== Cricetulus griseus I79_013395 Matrix metalloproteinase-14 ==

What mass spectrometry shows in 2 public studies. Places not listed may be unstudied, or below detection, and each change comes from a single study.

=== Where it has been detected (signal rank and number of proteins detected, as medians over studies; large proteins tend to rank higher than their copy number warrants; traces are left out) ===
CHO-K1GS cells | rank 1700 of 4700 (1 study)
CHO-K1 cells | rank 2200 of 5500 (1 study)

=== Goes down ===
stationary phase (168 h) vs exponential growth phase (96 h), in non-antibody-producing CHO-K1GS cells grown in shake-flask culture: 2.8-fold (n=4)